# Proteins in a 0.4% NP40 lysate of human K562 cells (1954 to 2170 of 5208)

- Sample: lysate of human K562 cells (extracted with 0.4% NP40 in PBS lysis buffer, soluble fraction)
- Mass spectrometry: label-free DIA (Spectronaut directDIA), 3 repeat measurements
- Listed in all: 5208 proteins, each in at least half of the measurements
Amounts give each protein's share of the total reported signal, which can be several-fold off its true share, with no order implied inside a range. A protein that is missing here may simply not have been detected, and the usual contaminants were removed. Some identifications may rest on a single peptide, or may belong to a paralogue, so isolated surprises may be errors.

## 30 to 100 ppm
- ACAD9 – Complex I assembly factor ACAD9, mitochondrial
- ACBD3 – Golgi resident protein GCP60
- ADA – Adenosine deaminase
- ADD3 – Gamma-adducin
- AFDN – Afadin
- AGPAT1 – 1-acyl-sn-glycerol-3-phosphate acyltransferase alpha
- AGPS – Alkyldihydroxyacetonephosphate synthase, peroxisomal
- AK4 – Adenylate kinase 4, mitochondrial
- ANKRD17 – Ankyrin repeat domain-containing protein 17
- AP3M1 – AP-3 complex subunit mu-1
- APOE – Apolipoprotein E
- ARID3B – AT-rich interactive domain-containing protein 3B
- ARL3 – ADP-ribosylation factor-like protein 3
- ARPC3 – Actin-related protein 2/3 complex subunit 3
- ARPC5L – Actin-related protein 2/3 complex subunit 5-like protein
- ASMTL – Probable bifunctional dTTP/UTP pyrophosphatase/methyltransferase protein
- ATL3 – Atlastin-3
- ATP13A1 – Endoplasmic reticulum transmembrane helix translocase
- BAIAP2 – BAR/IMD domain-containing adapter protein 2
- BAIAP2L1 – BAR/IMD domain-containing adapter protein 2-like 1
- BCL10 – B-cell lymphoma/leukemia 10
- BMP2K – BMP-2-inducible protein kinase
- BNIP1 – Vesicle transport protein SEC20
- BOP1 – Ribosome biogenesis protein BOP1
- BRI3BP – BRI3-binding protein
- C8orf33 – UPF0488 protein C8orf33
- CBL – E3 ubiquitin-protein ligase CBL
- CBX3 – Chromobox protein homolog 3
- CCDC50 – Coiled-coil domain-containing protein 50
- CCDC6 – Coiled-coil domain-containing protein 6
- CDC73 – Parafibromin
- CEBPZ – CCAAT/enhancer-binding protein zeta
- CERT1 – Ceramide transfer protein
- CFAP20 – Cilia- and flagella-associated protein 20
- CFAP298 – Cilia- and flagella-associated protein 298
- CHERP – Calcium homeostasis endoplasmic reticulum protein
- CHMP4A – Charged multivesicular body protein 4a
- CHP1 – Calcineurin B homologous protein 1
- CHTF18 – Chromosome transmission fidelity protein 18 homolog
- CIAO1 – Probable cytosolic iron-sulfur protein assembly protein CIAO1
- CLPB – Mitochondrial disaggregase
- CLPX – ATP-dependent clpX-like chaperone, mitochondrial
- COA6 – Cytochrome c oxidase assembly factor 6 homolog
- COA7 – Cytochrome c oxidase assembly factor 7
- COL12A1 – Collagen alpha-1(XII) chain
- CPD – Carboxypeptidase D
- CSTF2 – Cleavage stimulation factor subunit 2
- CWF19L1 – CWF19-like protein 1
- CYB5R1 – NADH-cytochrome b5 reductase 1
- DBN1 – Drebrin
- DCK – Deoxycytidine kinase
- DCUN1D1 – DCN1-like protein 1
- DHFR – Dihydrofolate reductase
- DHPS – Deoxyhypusine synthase
- DHX30 – ATP-dependent RNA helicase DHX30
- DHX38 – Pre-mRNA-splicing factor ATP-dependent RNA helicase PRP16
- DIS3 – Exosome complex exonuclease RRP44
- DNAJC11 – DnaJ homolog subfamily C member 11
- DNAJC3 – DnaJ homolog subfamily C member 3
- DNMT1 – DNA (cytosine-5)-methyltransferase 1
- DOHH – Deoxyhypusine hydroxylase
- DPF2 – Zinc finger protein ubi-d4
- DR1 – Protein Dr1
- DRG2 – Developmentally-regulated GTP-binding protein 2
- DYNLL2 – Dynein light chain 2, cytoplasmic
- EEA1 – Early endosome antigen 1
- EFL1 – Elongation factor-like GTPase 1
- EIF2B4 – Translation initiation factor eIF2B subunit delta
- EIF2D – Eukaryotic translation initiation factor 2D
- ELP3 – Elongator complex protein 3
- EMC3 – ER membrane protein complex subunit 3
- EML3 – Echinoderm microtubule-associated protein-like 3
- EPHX1 – Epoxide hydrolase 1
- ERI3 – ERI1 exoribonuclease 3
- EXOSC7 – Exosome complex component RRP42
- F11R – Junctional adhesion molecule A
- FAM50A – Protein FAM50A
- FDX1 – Adrenodoxin, mitochondrial
- FLOT2 – Flotillin-2
- FN3K – Fructosamine-3-kinase
- GAMT – Guanidinoacetate N-methyltransferase
- GBF1 – Golgi-specific brefeldin A-resistance guanine nucleotide exchange factor 1
- GCLM – Glutamate--cysteine ligase regulatory subunit
- GIGYF2 – GRB10-interacting GYF protein 2
- GIPC1 – PDZ domain-containing protein GIPC1
- GMFB – Glia maturation factor beta
- GNB1L – Guanine nucleotide-binding protein subunit beta-like protein 1
- GNG5 – Guanine nucleotide-binding protein G(I)/G(S)/G(O) subunit gamma-5
- GNL3 – Guanine nucleotide-binding protein-like 3
- GON7 – EKC/KEOPS complex subunit GON7
- GPD2 – Glycerol-3-phosphate dehydrogenase, mitochondrial
- GTF3C5 – General transcription factor 3C polypeptide 5
- GTPBP1 – GTP-binding protein 1
- HEATR3 – HEAT repeat-containing protein 3
- HIBCH – 3-hydroxyisobutyryl-CoA hydrolase, mitochondrial
- HNRNPH3 – Heterogeneous nuclear ribonucleoprotein H3
- HSP90AA4P – Putative heat shock protein HSP 90-alpha A4
- IGBP1 – Immunoglobulin-binding protein 1
- ISCU – Iron-sulfur cluster assembly enzyme ISCU
- KDM1A – Lysine-specific histone demethylase 1A
- KTN1 – Kinectin
- LANCL1 – Glutathione S-transferase LANCL1
- LARP4B – La-related protein 4B
- LARP7 – La-related protein 7
- LNPK – Endoplasmic reticulum junction formation protein lunapark
- LRPAP1 – Alpha-2-macroglobulin receptor-associated protein
- LRRFIP2 – Leucine-rich repeat flightless-interacting protein 2
- MAGEA1 – Melanoma-associated antigen 1
- MAP3K4 – Mitogen-activated protein kinase kinase kinase 4
- MBD3 – Methyl-CpG-binding domain protein 3
- MDN1 – Midasin
- METAP1 – Methionine aminopeptidase 1
- MMS19 – MMS19 nucleotide excision repair protein homolog
- MMUT – Methylmalonyl-CoA mutase, mitochondrial
- MRPL21 – Large ribosomal subunit protein bL21m
- MRPL38 – Large ribosomal subunit protein mL38
- MRPL39 – Large ribosomal subunit protein mL39
- MRPL41 – Large ribosomal subunit protein mL41
- MRPL44 – Large ribosomal subunit protein mL44
- MRPL45 – Large ribosomal subunit protein mL45
- MRPL54 – Large ribosomal subunit protein mL54
- MRPS24 – Small ribosomal subunit protein uS3m
- MRPS35 – Small ribosomal subunit protein mS35
- MRPS7 – Small ribosomal subunit protein uS7m
- MT-ATP8 – ATP synthase F(0) complex subunit 8
- MTHFR – Methylenetetrahydrofolate reductase (NADPH)
- MTHFS – 5-formyltetrahydrofolate cyclo-ligase
- MYCBP – c-Myc-binding protein
- NCSTN – Nicastrin
- NDUFA8 – NADH dehydrogenase [ubiquinone] 1 alpha subcomplex subunit 8
- NDUFAF3 – NADH dehydrogenase [ubiquinone] 1 alpha subcomplex assembly factor 3
- NDUFB6 – NADH dehydrogenase [ubiquinone] 1 beta subcomplex subunit 6
- NDUFS5 – NADH dehydrogenase [ubiquinone] iron-sulfur protein 5
- NDUFV2 – NADH dehydrogenase [ubiquinone] flavoprotein 2, mitochondrial
- NENF – Neudesin
- NFYC – Nuclear transcription factor Y subunit gamma
- NIBAN2 – Protein Niban 2
- NIPSNAP1 – Protein NipSnap homolog 1
- NMT2 – Glycylpeptide N-tetradecanoyltransferase 2
- NTPCR – Cancer-related nucleoside-triphosphatase
- NUP54 – Nucleoporin p54
- NUP62 – Nuclear pore glycoprotein p62
- PCCB – Propionyl-CoA carboxylase beta chain, mitochondrial
- PCYT1A – Choline-phosphate cytidylyltransferase A
- PFKFB1 – 6-phosphofructo-2-kinase/fructose-2,6-bisphosphatase 1
- PFKFB2 – 6-phosphofructo-2-kinase/fructose-2,6-bisphosphatase 2
- PGPEP1 – Pyroglutamyl-peptidase 1
- PIP4K2B – Phosphatidylinositol 5-phosphate 4-kinase type-2 beta
- PLCG1 – 1-phosphatidylinositol 4,5-bisphosphate phosphodiesterase gamma-1
- PLS1 – Plastin-1
- POLG – DNA polymerase subunit gamma-1
- PPP2R5C – Serine/threonine-protein phosphatase 2A 56 kDa regulatory subunit gamma isoform
- PRKAG1 – 5'-AMP-activated protein kinase subunit gamma-1
- PSME4 – Proteasome activator complex subunit 4
- PTPN23 – Tyrosine-protein phosphatase non-receptor type 23
- PUS7 – Pseudouridylate synthase 7 homolog
- PYGL – Glycogen phosphorylase, liver form
- RAB3GAP1 – Rab3 GTPase-activating protein catalytic subunit
- RGS10 – Regulator of G-protein signaling 10
- RHEB – GTP-binding protein Rheb
- RMDN1 – Regulator of microtubule dynamics protein 1
- RNASEH2B – Ribonuclease H2 subunit B
- RNGTT – mRNA-capping enzyme
- ROCK2 – Rho-associated protein kinase 2
- RPL7L1 – Ribosomal protein uL30-like
- RRBP1 – Ribosome-binding protein 1
- RRP1 – Ribosomal RNA processing protein 1 homolog A
- RRP12 – RRP12-like protein
- RRP1B – Ribosomal RNA processing protein 1 homolog B
- RUFY1 – RUN and FYVE domain-containing protein 1
- RWDD1 – RWD domain-containing protein 1
- SAMHD1 – Deoxynucleoside triphosphate triphosphohydrolase SAMHD1
- SART1 – U4/U6.U5 tri-snRNP-associated protein 1
- SCAF4 – SR-related and CTD-associated factor 4
- SCAMP3 – Secretory carrier-associated membrane protein 3
- SCCPDH – Saccharopine dehydrogenase-like oxidoreductase
- SEC23IP – SEC23-interacting protein
- SEH1L – Nucleoporin SEH1
- SEPTIN6 – Septin-6
- SH3GLB2 – Endophilin-B2
- SHPK – Sedoheptulokinase
- SHTN1 – Shootin-1
- SLC16A1 – Monocarboxylate transporter 1
- SLC7A5 – Large neutral amino acids transporter small subunit 1
- SMC1A – Structural maintenance of chromosomes protein 1A
- SNRPE – Small nuclear ribonucleoprotein E
- SPC25 – Kinetochore protein Spc25
- SPNS1 – Protein spinster homolog 1
- SPTB – Spectrin beta chain, erythrocytic
- SPTLC1 – Serine palmitoyltransferase 1
- SRA1 – Steroid receptor RNA activator 1
- SRP19 – Signal recognition particle 19 kDa protein
- STAM – Signal transducing adapter molecule 1
- STAT5B – Signal transducer and activator of transcription 5B
- STIM1 – Stromal interaction molecule 1
- SUPV3L1 – ATP-dependent RNA helicase SUPV3L1, mitochondrial
- TGM2 – Protein-glutamine gamma-glutamyltransferase 2
- THOC5 – THO complex subunit 5
- THUMPD3 – tRNA (guanine(6)-N(2))-methyltransferase THUMP3
- TM9SF3 – Transmembrane 9 superfamily member 3
- TOLLIP – Toll-interacting protein
- TP53RK – EKC/KEOPS complex subunit TP53RK
- TRA2A – Transformer-2 protein homolog alpha
- TRNT1 – CCA tRNA nucleotidyltransferase 1, mitochondrial
- TSPAN13 – Tetraspanin-13
- UAP1L1 – UDP-N-acetylhexosamine pyrophosphorylase-like protein 1
- UBE2O – (E3-independent) E2 ubiquitin-conjugating enzyme
- UPF3B – Regulator of nonsense transcripts 3B
- USP9X – Ubiquitin carboxyl-terminal hydrolase 9X
- VAMP8 – Vesicle-associated membrane protein 8
- VPS26B – Vacuolar protein sorting-associated protein 26B
- WDHD1 – WD repeat and HMG-box DNA-binding protein 1
- WDR44 – WD repeat-containing protein 44
- YOD1 – Ubiquitin thioesterase OTU1
- YTHDF3 – YTH domain-containing family protein 3
- ZC3HAV1 – Zinc finger CCCH-type antiviral protein 1
- ZRANB2 – Zinc finger Ran-binding domain-containing protein 2